gamma-Butyrolactone

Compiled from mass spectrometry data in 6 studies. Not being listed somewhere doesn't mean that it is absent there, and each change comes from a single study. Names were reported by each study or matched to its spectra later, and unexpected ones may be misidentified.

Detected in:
- eggs (Aedes albopictus)	1 study
- pancreas (Homo sapiens)	1 study
- blood serum (Homo sapiens)	1 study
- blood plasma (Homo sapiens)	1 study
- colorectal cancer cells (Homo sapiens)	1 study
- bone marrow (Mus musculus)	1 study